# PGLYRP2 – N-acetylmuramoyl-L-alanine amidase in Homo sapiens

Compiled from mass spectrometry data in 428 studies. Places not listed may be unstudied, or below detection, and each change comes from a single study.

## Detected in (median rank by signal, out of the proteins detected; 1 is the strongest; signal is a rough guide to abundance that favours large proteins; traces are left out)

- IVF culture medium; rank 16 of 88 (1 study)
- amniotic fluid; rank 99 of 1700 (2 studies, 87 to 110)
- aortic valve; rank 170 of 3800 (1 study)
- surgical drain fluid; rank 120 of 1700 (1 study)
- drain fluid; rank 140 of 1500 (1 study)
- follicular fluid; rank 100 of 590 (2 studies, 96 to 110)
- carotid atherosclerotic plaque; rank 290 of 4400 (1 study)
- kidney perfusate; rank 84 of 310 (1 study)
- platelet-rich fibrin; rank 66 of 180 (1 study)
- liver perfusate; rank 67 of 170 (1 study)
- cord blood plasma; rank 63 of 150 (1 study)
- aqueous humor; rank 140 of 740 (6 studies, 98 to 230)
- blood serum; rank 92 of 310 (36 studies, middle half 79 to 110)
- synovial fluid; rank 92 of 310 (3 studies, 80 to 97)
- blood plasma; rank 98 of 320 (74 studies, middle half 83 to 120)
- cerebrospinal fluid; rank 140 of 650 (31 studies, middle half 120 to 210)
- exhaled breath condensate; rank 95 of 270 (1 study)
- carotid artery; rank 280 of 2200 (1 study)
- bile; rank 290 of 2000 (2 studies, 230 to 350)
- blood; rank 200 of 950 (1 study)
- sonicate fluid; rank 290 of 1900 (2 studies, 260 to 320)
- exhaled breath condensate (Homo sapiens with Mycobacterium tuberculosis); rank 110 of 240 (1 study)
- wound fluid; rank 200 of 750 (1 study)
- bronchoalveolar lavage fluid; rank 310 of 1800 (5 studies, 180 to 1000)
- blood plasma (Homo sapiens with Severe acute respiratory syndrome coronavirus 2); rank 120 of 290 (1 study)
- vitreous humor; rank 180 of 600 (4 studies, 98 to 210)
- urine; rank 200 of 730 (15 studies, middle half 120 to 320)
- seroma fluid; rank 110 of 210 (1 study)
- dental pulp; rank 250 of 870 (1 study)
- visceral adipose tissue; rank 360 of 1600 (1 study)
- bronchoalveolar lavage fluid (Homo sapiens with Severe acute respiratory syndrome coronavirus 2); rank 260 of 720 (1 study)
- ovary; rank 470 of 2300 (1 study)
- gingival crevicular fluid; rank 290 of 880 (1 study)
- mammary gland; rank 310 of 950 (1 study)
- trigeminal ganglion; rank 490 of 2300 (1 study)
- dermal interstitial fluid; rank 360 of 900 (1 study)
- oocytes; rank 520 of 1900 (1 study)
- articular cartilage; rank 750 of 3800 (2 studies, 160 to 1300)
- intervertebral disc; rank 460 of 1400 (1 study)
- femoral artery; rank 770 of 3600 (1 study)
- abdominal aorta; rank 340 of 600 (1 study)
- seminal vesicle; rank 590 of 1800 (1 study)
- anus; rank 700 of 2600 (1 study)
- sputum; rank 370 of 700 (2 studies, 300 to 440)
- gingival crevicular fluid (Homo sapiens with microbial community); rank 720 of 2500 (1 study)
- tear fluid and conjunctival cells; rank 500 of 1100 (1 study)
- breast; rank 790 of 2600 (5 studies, 220 to 2100)
- lymph node perfusate; rank 600 of 1500 (1 study)
- left atrium; rank 1100 of 5300 (1 study)
- mitral valve; rank 690 of 1900 (2 studies, 190 to 1200)
- uterine fluid; rank 790 of 2400 (1 study)
- lung; rank 1100 of 4600 (6 studies, 740 to 2300)
- nasal secretions; rank 600 of 1400 (1 study)
- tonsil; rank 760 of 2200 (1 study)
- left atrial appendage; rank 770 of 2200 (1 study)
- paraganglioma; rank 970 of 3500 (1 study)
- decidua; rank 720 of 1900 (1 study)
- pancreatic stroma; rank 1200 of 5300 (1 study)
- right atrium; rank 1200 of 5200 (2 studies, 1200 to 1300)
- glomeruli; rank 1000 of 3800 (2 studies, 1000 to 1100)
- liver metastasis; rank 1400 of 7000 (1 study)
- intervertebral disc (Homo sapiens with Mycobacterium tuberculosis); rank 660 of 1400 (1 study)
- cardiac microtissue; rank 1100 of 3300 (1 study)
- mural thrombus; rank 780 of 1700 (1 study)
- tear fluid; rank 1000 of 2700 (6 studies, 640 to 2100)
- thoracic aorta; rank 1700 of 6800 (1 study)
- pancreatic tumor; rank 1500 of 5100 (4 studies, 1100 to 2600)
- urinary bladder; rank 1100 of 3100 (2 studies, 1000 to 1300)
- thrombus; rank 740 of 1200 (1 study)
- saliva (microbial community with Homo sapiens); rank 720 of 1100 (1 study)
- pancreas; rank 1400 of 4200 (2 studies, 210 to 2600)
- dental plaque (microbial community with Homo sapiens); rank 1100 of 2500 (1 study)
- outer annulus fibrosus; rank 860 of 1500 (1 study)
- pancreatic tumor stroma; rank 980 of 1900 (1 study)
- gingival fibroblasts (Homo sapiens with Human alphaherpesvirus 1); rank 1600 of 5200 (1 study)
- thyroid; rank 1000 of 2000 (2 studies, 840 to 1200)
- adrenal medulla; rank 1100 of 2400 (1 study)
- left ventricle; rank 1700 of 5600 (4 studies, 1300 to 2200)
- skin; rank 1400 of 3400 (11 studies, middle half 1100 to 1500)
- colon submucosa/wall; rank 1300 of 3000 (1 study)
- appendix; rank 1100 of 2000 (1 study)
- adrenal gland; rank 1900 of 6300 (3 studies, 1200 to 2200)
- ovarian tumor; rank 2100 of 7300 (3 studies, 1500 to 3700)
- heart left ventricle; rank 2000 of 6800 (2 studies, 1700 to 2300)
- colon; rank 1700 of 4600 (4 studies, 720 to 2500)
- heart; rank 1600 of 4200 (3 studies, 980 to 2500)
- skull bone marrow; rank 1700 of 4300 (1 study)
- melanoma tumor; rank 1400 of 2700 (1 study)
- melanoma; rank 2000 of 6100 (2 studies, 1600 to 2500)
- medulloblastoma tumor; rank 2400 of 8300 (1 study)
- breast tumor; rank 1700 of 3900 (4 studies, 1100 to 3900)
- synovial membrane; rank 2300 of 7000 (1 study)
- subcutaneous adipose tissue; rank 1800 of 3900 (3 studies, 530 to 2200)
- placenta; rank 1400 of 2500 (1 study)
- naive T cells; rank 2100 of 5400 (1 study)
- skeletal muscle; rank 1700 of 3700 (2 studies, 1600 to 1800)
- ovarian carcinoma; rank 1900 of 4400 (1 study)
- medulloblastoma; rank 2600 of 7700 (2 studies, 2400 to 2800)
- jejunal mucosa; rank 2400 of 6400 (1 study)
- left ventricle myocardium; rank 1600 of 2800 (1 study)
- anterior lens capsule; rank 2200 of 5500 (1 study)
- exocrine pancreas parenchyma; rank 2300 of 5900 (1 study)
- oral squamous cell carcinoma; rank 2000 of 4600 (1 study)
- tumor interstitial fluid; rank 1500 of 2200 (1 study)
- kidney tubulointerstitium; rank 2500 of 6800 (1 study)
- muscle-tendon tissue; rank 1700 of 3000 (1 study)
- colon mucosa; rank 1900 of 3700 (4 studies, 1100 to 2400)
- pancreatic neuroendocrine neoplasm; rank 2600 of 7000 (1 study)
- prostate; rank 1600 of 2500 (1 study)
- interventricular septum; rank 2400 of 5400 (1 study)
- right ventricle myocardium; rank 1700 of 2600 (1 study)
- skull; rank 2100 of 4200 (2 studies, 1400 to 2800)
- stratum corneum; rank 1900 of 3500 (1 study)
- meninges; rank 1800 of 3100 (1 study)
- right atrial appendage; rank 2100 of 3900 (1 study)
- bone marrow plasma cells; rank 1800 of 2800 (1 study)
- infrarenal aorta; rank 1600 of 2300 (1 study)
- lung tumor; rank 2500 of 5700 (4 studies, 1900 to 4600)
- hepatocyte spheroids; rank 2100 of 3700 (1 study)
- metastatic pancreatic ductal adenocarcinoma tumor; rank 2900 of 7000 (1 study)
- liver; rank 2500 of 4900 (13 studies, middle half 2100 to 3100)
- head and neck squamous cell carcinoma tumor; rank 3500 of 9200 (1 study)
- thyroid gland; rank 2400 of 4100 (2 studies, 1900 to 2800)
- colorectal tumor; rank 2400 of 4000 (3 studies, 1100 to 2600)
- hepatocytes; rank 2500 of 4600 (2 studies, 2400 to 2700)
- myocardium; rank 3000 of 6000 (1 study)
- brain; rank 3100 of 6300 (1 study)
- cortical organoids; rank 2800 of 4900 (1 study)
- OE19 cells; rank 2200 of 3200 (1 study)
- rectal cancer; rank 2600 of 4000 (1 study)
- pleura; rank 3100 of 5500 (1 study)
- kidney tubules; rank 2900 of 5000 (1 study)
- soleus muscle; rank 3200 of 5800 (1 study)
- embryoid bodies; rank 4600 of 9500 (1 study)
- pelvis bone marrow; rank 3600 of 5500 (1 study)
- vertebra; rank 3800 of 5700 (1 study)
- kidney cortex; rank 3900 of 6200 (1 study)
- tumor; rank 4200 of 6200 (1 study)
- Merkel cell carcinoma xenograft tumor (Homo sapiens with Mus musculus); rank 7400 of 11000 (1 study)

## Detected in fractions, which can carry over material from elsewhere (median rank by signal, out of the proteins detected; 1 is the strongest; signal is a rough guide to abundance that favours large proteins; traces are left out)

- amniotic fluid, depleted of abundant proteins (Homo sapiens with Human cytomegalovirus); rank 55 of 960 (1 study)
- blood, depleted of abundant proteins; rank 57 of 710 (1 study)
- synovial fluid, depleted of abundant proteins; rank 45 of 350 (1 study)
- blood plasma, depleted of abundant proteins (Homo sapiens with Salmonella enterica); rank 46 of 350 (1 study)
- blood serum, depleted of abundant proteins; rank 56 of 500 (16 studies, middle half 46 to 83)
- pericardial fluid, depleted of abundant proteins; rank 49 of 380 (1 study)
- blood plasma, depleted of abundant proteins; rank 56 of 480 (36 studies, middle half 48 to 73)
- monocyte-derived macrophages, culture medium; rank 78 of 930 (1 study)
- ascites, depleted of abundant proteins; rank 57 of 420 (1 study)
- urine, extracellular vesicles; rank 150 of 2200 (4 studies, 100 to 400)
- aqueous humor, depleted of abundant proteins; rank 75 of 530 (1 study)
- cerebrospinal fluid, extracellular vesicles; rank 150 of 1300 (1 study)
- blood plasma, extracellular vesicles; rank 150 of 870 (6 studies, 61 to 560)
- MRC-5 cells, extracellular vesicles; rank 160 of 830 (1 study)
- cerebrospinal fluid, depleted of abundant proteins; rank 160 of 750 (3 studies, 120 to 190)
- fibroblasts, culture medium; rank 220 of 1300 (1 study)
- PC-3 cells, extracellular vesicles; rank 420 of 3600 (1 study)
- leukocyte- and platelet-rich fibrin, culture medium; rank 220 of 900 (1 study)
- amniotic fluid, extracellular vesicles; rank 490 of 3400 (2 studies, 420 to 570)
- bronchoalveolar lavage fluid, depleted of abundant proteins; rank 300 of 1200 (2 studies, 170 to 430)
- aorta, anion exchange late peak; rank 320 of 1200 (1 study)
- aorta, anion exchange early peak; rank 320 of 1200 (1 study)
- aorta, whole extract; rank 430 of 2000 (1 study)
- cerebrospinal fluid, bead-enriched fraction; rank 370 of 1500 (1 study)
- breast fibroblasts, extracellular vesicles; rank 330 of 1100 (1 study)
- aorta, heparin cation exchange peak; rank 480 of 1900 (1 study)
- iPSC-derived cardiac fibroblast matrix, decellularized extracellular matrix; rank 860 of 5700 (1 study)
- LNCaP cells, extracellular vesicles; rank 890 of 3800 (1 study)

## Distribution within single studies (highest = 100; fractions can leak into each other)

- fractions of MDA-MB-231 cells: large extracellular vesicles 100, small extracellular vesicles 55, motile vesicles 3

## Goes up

- MIS-C fully recovered vs MIS-C acute stage [blood plasma of children]: 3.3x (n=8)
- 1 month after liposomal amphotericin B treatment vs active disease before treatment [plasma-derived extracellular vesicles from patients with visceral leishmaniasis]: 2x (n=3, technical repeats)
- 4 months after COVID-19 vs acute phase [serum from human adults depleted of abundant proteins]: 2.3x (n=16)
- 3 months postpartum vs third trimester of pregnancy [serum from mothers in a mother-infant cohort]: 2x (n=22)
- atheromatous plaque vs healthy artery [human carotid artery tissue]: quantified only in Atheroma (n=5)
- subarachnoid hemorrhage vs control [cerebrospinal fluid from human patients]: 1.8x (n=4)
- non-peripartum cardiomyopathy vs healthy donors [left ventricular myocardium of adult women]: 1.8x (n=4)
- DMAG-17 (3 days) vs untreated [proliferative early-passage human IMR90 lung fibroblasts]: 2x (n=3)
- HFrEF without right ventricular dysfunction vs non-failing donor hearts [left ventricular myocardium of human hearts]: 4.4x (n=10)
- HFrEF with right ventricular dysfunction vs non-failing donor hearts [left ventricular myocardium of human hearts]: 4.6x (n=10)
- pancreatic ductal adenocarcinoma vs normal [formalin-fixed paraffin-embedded pancreas tissue from people]: quantified only in ductal adenocarcinoma (n=9)
- HFrEF with right ventricular dysfunction vs non-failing donor hearts [right ventricular myocardium of human hearts]: 2.2x (n=10)
- stage T2-T3 grade 3 vs stage Ta grade 1 tumours [urothelial bladder cancer tissue from patients]: 2.2x (n=6)
- reconditioning with whole blood vs decellularized [tissue-engineered human veins]: 2.7x (n=15)

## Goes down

- adrenocortical tumour vs normal adrenal tissue [adrenal gland tissue from children]: 1.6x (n=32)
- biliary atresia vs healthy controls [blood plasma of infants]: 1.9x (n=9)
- COVID-19 pneumonia vs healthy donors [Top14 abundant-protein-depleted blood plasma from adult humans]: 1.8x (n=10)
- MIS-C acute stage vs febrile viral infection [blood plasma of children]: 3.1x (n=16)
- rare dermatological genetic disease patients vs control patients [blood plasma from adult human patients with a rare dermatological genetic disease vs blood plasma from adult human control patients]: 1.8x (n=5)
- preterm vs term birth, on day 1 of life [circulating extracellular vesicles from blood plasma of preterm neonates vs circulating extracellular vesicles from blood plasma of term neonates]: 3.2x (n=5)
- severe vs mild COVID-19 [extracellular vesicles isolated from human blood plasma]: 2.3x (n=8)
- 30-day non-survivors vs survivors, baseline plasma in acute decompensation of cirrhosis [abundant-protein-depleted blood plasma from patients with acute decompensation of cirrhosis]: 1.8x (n=50)
- COVID-19 patients vs healthy controls [high-abundance-protein-depleted serum from adult humans]: 1.4x (n=7)
- activated TB vs controls [serum extracellular vesicles from healthy adult volunteers in a TB risk study]: 1.6x (n=16)
- tuberculosis at diagnosis vs controls [extracellular vesicles isolated from human serum]: 1.6x (n=16)
- ARDS vs healthy controls [serum from human adults]: 3x (n=5)
- ventilator-associated pneumonia vs healthy controls [serum from human adults]: 2.2x (n=4)
- triple-negative breast tumor vs matched adjacent non-tumor tissue [surgically resected breast tissue from patients with triple-negative breast cancer]: 2.7x (n=9)
- hESC-macrophage engraftment vs no macrophages, day 3 [engineered cardiac microtissues from human embryonic stem cell-derived cardiomyocytes and fibroblasts]: 1.7x (n=7)
- complicated lesion vs atheromatous plaque [human carotid artery tissue]: quantified only in Atheroma (n=5)
- colorectal cancer tumor vs adjacent normal tissue [colon tissue from colorectal cancer patients]: 1.6x (n=45)
- neoplastic parenchyma vs histologically healthy acinar parenchyma [microdissected parenchymal regions of pancreas from pancreatic ductal adenocarcinoma patients]: 2.1x (n=9)
- HSV-1 infection 72 h vs 0 h [human gingival fibroblasts cultured in vitro]: 3x (n=3)
- iPSC 201B7 vs parental dermal fibroblasts [human induced pluripotent stem cells 201B7 vs human dermal fibroblasts HDF1388 in culture]: quantified only in Fibroblasts (n=3)
- palbociclib (7 days) vs DMSO [serum-free culture medium of human MDA-MB-231 breast cancer cells]: 1.5x (n=3)
- diclofenac (6 h) vs untreated [primary human hepatocytes in culture]: 1.5x (n=3)
- FT671 vs DMSO, undifferentiated [human SH-SY5Y neuroblastoma cells]: 3.4x (n=3)

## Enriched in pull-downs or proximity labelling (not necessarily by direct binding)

- anti-IGF2BP3 pull-down with RNase wash vs control IgG, DMSO vehicle [anti-IGF2BP3 or control IgG immunoprecipitates from human HCT116 cells]: quantified only in IGF2BP3 DMSO RNase (n=3)

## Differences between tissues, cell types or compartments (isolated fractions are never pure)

- anion exchange early peak vs protein extract [guanidine-HCl extracts of thoracic aortic aneurysm tissue from patients]: 1.8x higher (n=3)
- EV-rich SEC fraction vs bulk protein SEC fraction [Homo sapiens ascites]: 5.2x lower (n=12)
- extracellular vesicles vs neat plasma [Homo sapiens blood plasma]: 2.8x lower (n=2, technical repeats)
- hepatic stellate cells vs hepatocytes [Homo sapiens]: 9.2x lower (n=3)
- liver sinusoidal endothelial cells vs hepatocytes [Homo sapiens]: quantified only in Hepatocytes (n=3)
- MoVes vs small EVs [extracellular vesicles from human MDA-MB-231 breast cancer cells]: 16x lower (n=3)
- stroma vs tumor epithelium [Homo sapiens]: 3.7x higher (n=15)
- red blood cells vs dermal interstitial fluid [Homo sapiens]: 980x lower (n=5)
- skull vs pelvis [Homo sapiens]: 1.9x higher (n=15)
- skull vs vertebra [Homo sapiens]: 1.7x higher (n=15)
- subacromial bursa vs supraspinatus tendon [Homo sapiens]: 3.1x lower (n=7)